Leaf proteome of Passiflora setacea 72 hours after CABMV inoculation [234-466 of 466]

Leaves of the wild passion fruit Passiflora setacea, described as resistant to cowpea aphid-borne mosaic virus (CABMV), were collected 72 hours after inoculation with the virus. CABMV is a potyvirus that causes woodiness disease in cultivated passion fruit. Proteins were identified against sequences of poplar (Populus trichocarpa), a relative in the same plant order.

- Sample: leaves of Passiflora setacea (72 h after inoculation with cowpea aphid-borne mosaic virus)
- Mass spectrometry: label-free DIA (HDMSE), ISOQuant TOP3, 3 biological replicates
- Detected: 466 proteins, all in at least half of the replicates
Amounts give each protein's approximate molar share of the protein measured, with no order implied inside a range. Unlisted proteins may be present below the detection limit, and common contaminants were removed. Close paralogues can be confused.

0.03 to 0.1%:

| gene | accession | description |
| --- | --- | --- |
| A9P9L3 | A9P9L3 | fructose-bisphosphate aldolase |
| A9PEI3 | A9PEI3 | acetyl-CoA C-acyltransferase |
| A9PGE4 | A9PGE4 | 3-hydroxyacyl-[acyl-carrier-protein] dehydratase |
| A9PHJ4 | A9PHJ4 | 14-3-3 domain-containing protein |
| CCOAOMT2 | O65922 | Caffeoyl-CoA O-methyltransferase 2 |
| POPTR_0018s14250g | B9N843 | Biotin carboxylase 2, chloroplastic |
| POPTR_001G004600v3 | A9P7T6 | Tubulin alpha chain |
| POPTR_001G010800v3 | B9GLK3 | Formate--tetrahydrofolate ligase |
| POPTR_001G019400v3 | B9GM71 | ADP/ATP translocase |
| POPTR_001G051700v3 | B9GMG3 | dihydroxy-acid dehydratase |
| POPTR_001G087500v3 | A0A2K2BUL0 | Uncharacterized protein |
| POPTR_001G162900v3 | B9N7I3 | Proteasome subunit alpha type |
| POPTR_001G197900v3 | A9PA53 | RNA helicase |
| POPTR_001G249200v3 | A0A2K2C387 | ThiC-associated domain-containing protein |
| POPTR_001G253300v3 | U5GWU4 | Uncharacterized protein |
| POPTR_001G304000v3 | A0A2K2C651 | Polyadenylate-binding protein |
| POPTR_001G321600v3 | B9GFI5 | Uncharacterized protein |
| POPTR_001G371900v3 | B9GG14 | Ferredoxin--NADP reductase, chloroplastic |
| POPTR_001G466000v3 | A0A2K2CE63 | Uncharacterized protein |
| POPTR_001G468100v3 | A9PEE1 | Fructose-bisphosphate aldolase |
| POPTR_002G012000v3 | A0A2K2BBP3 | Uncharacterized protein |
| POPTR_002G021500v3 | A9P9C8 | Peptidyl-prolyl cis-trans isomerase |
| POPTR_002G033900v3 | B9GRL8 | Proteasome subunit alpha type |
| POPTR_002G034100v3 | A9PFJ3 | Uncharacterized protein |
| POPTR_002G066200v3 | A0A2K2BEJ9 | Uncharacterized protein |
| POPTR_002G082100v3 | A0A2K2BFF3 | Uncharacterized protein |
| POPTR_002G082300v3 | B9GU28 | Delta-aminolevulinic acid dehydratase |
| POPTR_002G099800v3 | A0A2K2BGF4 | Uncharacterized protein |
| POPTR_002G124200v3 | A0A2K2BHS9 | Uncharacterized protein |
| POPTR_002G171700v3 | B9GR19 | Peptidase A1 domain-containing protein |
| POPTR_002G186300v3 | B9GTA7 | Protoporphyrinogen oxidase |
| POPTR_002G189900v3 | B9GSY7 | aldehyde dehydrogenase (NAD(+)) |
| POPTR_002G214100v3 | A0A2K2BMB9 | Uncharacterized protein |
| POPTR_002G220200v3 | A0A2K2BML2 | AAA+ ATPase domain-containing protein |
| POPTR_002G252900v3 | A0A2K2BPC5 | Uncharacterized protein |
| POPTR_003G055800v3 | A0A2K2B212 | Uncharacterized protein |
| POPTR_003G072800v3 | B9GXZ8 | Pectinesterase |
| POPTR_003G113500v3 | A0A2K2B5F0 | Elongation factor G, mitochondrial |
| POPTR_003G120300v3 | A0A2K2B5T8 | 3-hydroxy-3-methylglutaryl coenzyme A synthase |
| POPTR_003G126800v3 | B9GWI1 | Tubulin beta chain |
| POPTR_003G161900v3 | B9GZ15 | Uncharacterized protein |
| POPTR_003G173900v3 | U5GJN6 | Uncharacterized protein |
| POPTR_003G204600v3 | B9GWA4 | ADP/ATP translocase |
| POPTR_003G220300v3 | A0A2K2BAT9 | Tubulin alpha chain |
| POPTR_004G053400v3 | A9PH44 | Mg-protoporphyrin IX chelatase |
| POPTR_004G089300v3 | B9H384 | Uncharacterized protein |
| POPTR_004G117800v3 | B9H0I1 | UDP-arabinopyranose mutase |
| POPTR_004G142300v3 | A0A2K2AUM6 | Peptidase M16C associated domain-containing protein |
| POPTR_004G173700v3 | A0A2K2AW32 | Uncharacterized protein |
| POPTR_004G195800v3 | U5GK20 | Geranylgeranyl diphosphate reductase, chloroplastic |
| POPTR_004G196500v3 | A0A2K2AX63 | Uncharacterized protein |
| POPTR_004G204300v3 | A0A2K2AXK4 | Isopropylmalate dehydrogenase-like domain-containing protein |
| POPTR_004G210000v3 | A0A2K2AXY7 | Uncharacterized protein |
| POPTR_005G015100v3 | B9N4Q4 | Uncharacterized protein |
| POPTR_005G092600v3 | A9P953 | ATP-dependent Clp protease proteolytic subunit |
| POPTR_005G115300v3 | A9PA83 | Histone H4 |
| POPTR_005G140800v3 | A0A2K2AGL2 | Uncharacterized protein |
| POPTR_005G239200v3 | A0A2K2ALN9 | Chlorophyll a-b binding protein, chloroplastic |
| POPTR_006G034300v3 | A0A2K1ZW81 | PsbP C-terminal domain-containing protein |
| POPTR_006G038400v3 | A0A2K1ZWE2 | Uncharacterized protein |
| POPTR_006G078200v3 | A0A2K1ZYM0 | Uncharacterized protein |
| POPTR_006G100500v3 | B9HCW7 | PdxS/SNZ N-terminal domain-containing protein |
| POPTR_006G114800v3 | A0A2K2A0J1 | Uncharacterized protein |
| POPTR_006G123200v3 | A0A2K2A124 | S-adenosylmethionine synthase |
| POPTR_006G136700v3 | U5GAL7 | Sucrose synthase |
| POPTR_006G181500v3 | A0A2K2A437 | Ribosomal protein L5 C-terminal domain-containing protein |
| POPTR_006G184500v3 | B9HB22 | Cytosol aminopeptidase domain-containing protein |
| POPTR_006G197700v3 | A0A2K2A4Z2 | Uncharacterized protein |
| POPTR_006G236500v3 | A0A2K2A764 | Malic enzyme |
| POPTR_006G253100v3 | B9HA46 | RNA helicase |
| POPTR_006G260200v3 | A0A2K2A8K4 | Aspartate aminotransferase |
| POPTR_007G069600v3 | A0A2K1ZQG9 | Uncharacterized protein |
| POPTR_007G142400v3 | B9HGH9 | Enoyl reductase (ER) domain-containing protein |
| POPTR_007G146600v3 | B9HGA2 | Guanosine nucleotide diphosphate dissociation inhibitor |
| POPTR_008G020200v3 | B9HKP8 | argininosuccinate synthase |
| POPTR_008G031700v3 | A0A2K1ZAW6 | Uncharacterized protein |
| POPTR_008G037700v3 | A9PDR2 | N-acetyltransferase domain-containing protein |
| POPTR_008G055500v3 | A0A2K1ZCB7 | Uncharacterized protein |
| POPTR_008G107600v3 | A0A2K1ZF85 | dihydrolipoyl dehydrogenase |
| POPTR_008G112700v3 | A0A2K1ZFI3 | Uncharacterized protein |
| POPTR_008G113700v3 | A0A2K1ZFK2 | 6-phosphogluconate dehydrogenase, decarboxylating |
| POPTR_008G132500v3 | A0A2K1ZGI7 | phosphoglucomutase (alpha-D-glucose-1,6-bisphosphate-dependent) |
| POPTR_008G135700v3 | A0A2K1ZGR1 | Uncharacterized protein |
| POPTR_008G159400v3 | A0A2K1ZI38 | MPBQ/MBSQ family SAM-binding methyltransferase profile domain-containing protein |
| POPTR_008G167400v3 | A0A2K1ZII2 | NADP-dependent oxidoreductase domain-containing protein |
| POPTR_008G169100v3 | A0A2K1ZIL7 | Uncharacterized protein |
| POPTR_008G179300v3 | A0A2K1ZJ59 | Glyceraldehyde-3-phosphate dehydrogenase |
| POPTR_008G192500v3 | B9HLV5 | Pyruvate dehydrogenase E1 component subunit alpha |
| POPTR_009G013400v3 | U5G5N9 | Uncharacterized protein |
| POPTR_009G056900v3 | A9P8D2 | 40S ribosomal protein S8 |
| POPTR_009G103700v3 | B9HRZ1 | Uncharacterized protein |
| POPTR_009G115000v3 | A0A2K1Z6C2 | Uncharacterized protein |
| POPTR_009G125100v3 | A0A2K1Z6Z9 | Uncharacterized protein |
| POPTR_009G133800v3 | A9PCR5 | Proteasome subunit alpha type |
| POPTR_009G143000v3 | U5G4C0 | NmrA-like domain-containing protein |
| POPTR_009G146000v3 | B9HQV8 | NADP-dependent oxidoreductase domain-containing protein |
| POPTR_009G150600v3 | B9HQK2 | UDP-glucuronate decarboxylase |
| POPTR_009G152800v3 | A0A2K1Z8A2 | Uncharacterized protein |
| POPTR_009G153900v3 | A0A2K1Z8D7 | Uncharacterized protein |
| POPTR_010G038400v3 | A0A2K1YNG1 | Uncharacterized protein |
| POPTR_010G058100v3 | B9HT94 | Proteasome subunit beta type |
| POPTR_010G100500v3 | A0A2K1YRQ9 | Glutamate decarboxylase |
| POPTR_010G125800v3 | B9HWI3 | Galactose mutarotase N-terminal barrel domain-containing protein |
| POPTR_010G145800v3 | A0A2K1YU22 | Uncharacterized protein |
| POPTR_010G180400v3 | A0A2K1YW23 | Uncharacterized protein |
| POPTR_010G210200v3 | A0A2K1YXR8 | Uncharacterized protein |
| POPTR_010G224300v3 | A0A2K1YYL4 | Uncharacterized protein |
| POPTR_010G253500v3 | A0A2K1Z063 | V-type proton ATPase catalytic subunit A |
| POPTR_010G255200v3 | A0A2K1Z097 | Alpha-galactosidase |
| POPTR_011G007600v3 | A0A2K1YE04 | Uncharacterized protein |
| POPTR_011G122400v3 | A0A2K1YJ84 | NADPH-protochlorophyllide oxidoreductase |
| POPTR_011G152200v3 | A0A2K1YKP7 | Starch synthase, chloroplastic/amyloplastic |
| POPTR_012G017600v3 | B9I1Y2 | Uncharacterized protein |
| POPTR_012G068800v3 | B9I2Y8 | Geranylgeranyl diphosphate reductase, chloroplastic |
| POPTR_012G070600v3 | B9I306 | DUF1118 domain-containing protein |
| POPTR_012G080900v3 | U5FXK8 | Uncharacterized protein |
| POPTR_012G101100v3 | B9I3U7 | UDP-arabinopyranose mutase |
| POPTR_012G102400v3 | A0A2K1YBP7 | GH18 domain-containing protein |
| POPTR_012G106500v3 | A0A2K1YBW7 | Alpha-mannosidase |
| POPTR_012G123500v3 | A0A2K1YCL9 | Proteasome endopeptidase complex |
| POPTR_012G129300v3 | A0A2K1YCU4 | phosphopyruvate hydratase |
| POPTR_013G043000v3 | A0A2K1Y0V8 | Uncharacterized protein |
| POPTR_013G055600v3 | A0A2K1Y1G1 | Uncharacterized protein |
| POPTR_013G085700v3 | B9N146 | 4-hydroxy-4-methyl-2-oxoglutarate aldolase |
| POPTR_014G022800v3 | B9MVW0 | D-3-phosphoglycerate dehydrogenase |
| POPTR_014G032900v3 | U5FNL7 | MPN domain-containing protein |
| POPTR_014G049400v3 | A0A2K1XQM7 | Uncharacterized protein |
| POPTR_014G071700v3 | A0A2K1XRP8 | Uncharacterized protein |
| POPTR_014G079900v3 | A0A2K1XS73 | Uncharacterized protein |
| POPTR_014G138100v3 | A0A2K1XVA5 | Elongation factor Tu |
| POPTR_014G154500v3 | A0A2K1XWD3 | Uncharacterized protein |
| POPTR_014G164900v3 | A0A2K1XWY9 | Uncharacterized protein |
| POPTR_015G032600v3 | B9N3A0 | EF-hand domain-containing protein |
| POPTR_015G038800v3 | B9IEC1 | Tubulin beta chain |
| POPTR_015G060300v3 | B9N4E1 | UDP-arabinopyranose mutase |
| POPTR_015G064200v3 | A0A2K1XIZ4 | Aldehyde dehydrogenase domain-containing protein |
| POPTR_015G070600v3 | A0A2K1XJA5 | Uncharacterized protein |
| POPTR_015G092800v3 | A9PB19 | adenylate kinase |
| POPTR_015G098600v3 | B9IFD8 | Uncharacterized protein |
| POPTR_015G147300v3 | A0A2K1XN67 | Uncharacterized protein |
| POPTR_016G003400v3 | A0A2K1X8L9 | Uncharacterized protein |
| POPTR_016G025500v3 | A0A2K1X9P4 | Uncharacterized protein |
| POPTR_016G101100v3 | B9IFW9 | Uncharacterized protein |
| POPTR_017G017500v3 | A0A2K1X1Z7 | Peptidylprolyl isomerase |
| POPTR_017G029000v3 | U5FKA8 | Uncharacterized protein |
| POPTR_017G072800v3 | A0A2K1X4H7 | Uncharacterized protein |
| POPTR_017G081000v3 | A0A2K1X4Y3 | Tubulin alpha chain |
| POPTR_017G102000v3 | A0A2K1X5Z6 | malate dehydrogenase |
| POPTR_017G108200v3 | A0A2K1X692 | Uncharacterized protein |
| POPTR_018G022200v3 | A0A2K1WUL1 | Aspartate aminotransferase |
| POPTR_018G049100v3 | A0A2K1WW00 | Uncharacterized protein |
| POPTR_018G053700v3 | A0A2K1WW82 | Uncharacterized protein |
| POPTR_018G106800v3 | A0A2K1WZ20 | Uncharacterized protein |
| POPTR_019G024600v3 | B9IPF2 | GDSL-motif lipase/hydrolase family protein |
| POPTR_0743s002101g | U7DUB5 | Uncharacterized protein |
| POPTR_T017600v3 | A0A2K1R9R6 | 6-phosphogluconate dehydrogenase, decarboxylating |
| POPTR_T081100v3 | A0A2K1R7E4 | Uncharacterized protein |
| TUB16 | J9RVN8 | Beta-tubulin |

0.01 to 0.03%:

| gene name | accession | description |
| --- | --- | --- |
| A9PC18 | A9PC18 | glutamine synthetase |
| METK5 | A9PHE9 | S-adenosylmethionine synthase 5 |
| POPTR_001G095800v3 | B9GL99 | 6-phosphogluconate dehydrogenase, decarboxylating |
| POPTR_001G218700v3 | A0A2K2C1M8 | Uncharacterized protein |
| POPTR_001G251700v3 | A0A2K2C3E8 | Peptidyl-prolyl cis-trans isomerase |
| POPTR_001G285500v3 | B9GJ14 | Heat shock 70 kDa protein, mitochondrial |
| POPTR_001G383500v3 | A0A2K2CAD0 | Uncharacterized protein |
| POPTR_001G456800v3 | A0A2K2CDT8 | Thioredoxin reductase |
| POPTR_002G031400v3 | A0A2K2BCN9 | Uncharacterized protein |
| POPTR_002G047100v3 | A0A2K2BDG8 | Uncharacterized protein |
| POPTR_002G215900v3 | A0A2K2BMF5 | Elongation factor Tu |
| POPTR_002G234000v3 | A0A2K2BNB3 | NADP-dependent oxidoreductase domain-containing protein |
| POPTR_002G234300v3 | A0A2K2BNB9 | Uncharacterized protein |
| POPTR_003G040800v3 | A0A2K2B1A7 | Uncharacterized protein |
| POPTR_003G112900v3 | A0A2K2B5E7 | Uncharacterized protein |
| POPTR_003G181200v3 | B9GVJ7 | 40S ribosomal protein S12 |
| POPTR_004G074900v3 | A0A2K2ARA3 | Isocitrate dehydrogenase |
| POPTR_004G189900v3 | A9PEH3 | UDP-glucuronate decarboxylase |
| POPTR_004G195300v3 | U5GGG4 | T-complex protein 1 subunit eta |
| POPTR_005G083100v3 | A0A2K2ADH5 | Uncharacterized protein |
| POPTR_005G157700v3 | A0A2K2AHC1 | Uncharacterized protein |
| POPTR_005G164500 | A9PBC6 | 14-3-3 domain-containing protein |
| POPTR_006G031000v3 | A0A2K1ZW30 | 26S proteasome regulatory subunit 6B homolog |
| POPTR_006G032000v3 | A0A2K1ZW46 | Uncharacterized protein |
| POPTR_006G083100v3 | A0A2K1ZYW7 | Uncharacterized protein |
| POPTR_006G160600v3 | A0A2K2A397 | lactoylglutathione lyase |
| POPTR_006G216600v3 | A0A2K2A5X5 | Uncharacterized protein |
| POPTR_007G009100v3 | A0A2K1ZM47 | Malate dehydrogenase |
| POPTR_007G011200v3 | A0A2K1ZMC9 | Uncharacterized protein |
| POPTR_007G060900v3 | B9N915 | Aconitate hydratase |
| POPTR_008G002500v3 | A9PFJ7 | Pyruvate kinase |
| POPTR_008G067300v3 | B9HHN0 | Chlorophyll a-b binding protein, chloroplastic |
| POPTR_008G102800v3 | A0A2K1ZEZ0 | Uncharacterized protein |
| POPTR_008G144100v3 | U5G5S8 | AAA+ ATPase domain-containing protein |
| POPTR_008G161600v3 | A0A2K1ZI72 | Uncharacterized protein |
| POPTR_008G187400v3 | B9HLR6 | Aminotransferase class I/classII large domain-containing protein |
| POPTR_009G031200v3 | A0A2K1Z1Z7 | Uncharacterized protein |
| POPTR_010G065100v3 | B9HSU8 | Aconitase/3-isopropylmalate dehydratase large subunit alpha/beta/alpha domain-containing protein |
| POPTR_010G117900v3 | A0A2K1YSP3 | Fructose-bisphosphate aldolase |
| POPTR_010G153500v3 | A0A2K1YUG7 | S-adenosylmethionine synthase |
| POPTR_010G162800v3 | A9PBD0 | Eukaryotic translation initiation factor 5A |
| POPTR_011G098600v3 | A0A2K1YI44 | Uncharacterized protein |
| POPTR_012G034000v3 | A0A2K1Y883 | Pyruvate kinase |
| POPTR_012G036200v3 | A0A2K1Y8B6 | Succinate--CoA ligase |
| POPTR_012G078700v3 | B9I383 | aldehyde dehydrogenase (NAD(+)) |
| POPTR_012G134900v3 | A0A2K1YD54 | Uncharacterized protein |
| POPTR_013G061800v3 | A0A2K1Y1U0 | Uncharacterized protein |
| POPTR_014G177500v3 | B9IB28 | Carboxypeptidase |
| POPTR_015G065900v3 | A0A2K1XJ13 | Uncharacterized protein |
| POPTR_015G092700v3 | A0A2K1XKF4 | Uncharacterized protein |
| POPTR_015G111000v3 | B9ICE5 | Glutamate dehydrogenase |
| POPTR_016G004200v3 | A9PI23 | Phosphoglycolate phosphatase |
| POPTR_016G025000v3 | A0A2K1X9N3 | Uncharacterized protein |
| POPTR_018G046600v3 | A0A2K1WVT8 | Malic enzyme |
| POPTR_018G061300v3 | A9P851 | RNA helicase |
| POPTR_T134200v3 | U5GM06 | Uncharacterized protein |
| POPTR_T147900v3 | A0A2K1R542 | Uncharacterized protein |

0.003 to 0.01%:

| id | accession | name |
| --- | --- | --- |
| A9PFU3 | A9PFU3 | S-adenosylmethionine synthase |
| A9PHI5 | A9PHI5 | 33 kDa subunit of oxygen evolving system of photosystem II |
| POPTR_001G040100v3 | A0A2K2BS42 | Uncharacterized protein |
| POPTR_001G102400v3 | A0A2K2BVF3 | Uncharacterized protein |
| POPTR_002G109200v3 | A0A2K2BH21 | Serine hydroxymethyltransferase |
| POPTR_003G004000v3 | A9PFI0 | Uncharacterized protein |
| POPTR_004G075200v3 | A0A2K2AR96 | Glutamate decarboxylase |
| POPTR_004G075300v3 | A0A2K2ARA7 | Glutamate decarboxylase |
| POPTR_006G000300v3 | A0A2K1ZUH0 | Ras-related protein Rab11C |
| POPTR_006G094400v3 | B9HC79 | fructose-bisphosphatase |
| POPTR_010G197200v3 | A0A2K1YWZ5 | Uncharacterized protein |
| POPTR_010G205700v3 | B9NBF4 | Uncharacterized protein |
| POPTR_010G205800v3 | A0A2K1YXH1 | Uncharacterized protein |
| POPTR_012G095200v3 | A0A2K1YBD4 | Aspartyl aminopeptidase |
| POPTR_016G028000v3 | A0A2K1X9T1 | Uncharacterized protein |
| POPTR_017G146600v3 | A0A2K1X828 | Histidine kinase/HSP90-like ATPase domain-containing protein |
| POPTR_018G109700v3 | A0A2K1WZ85 | Uncharacterized protein |
| POPTR_T059200v3 | B9MX23 | Glutamate decarboxylase |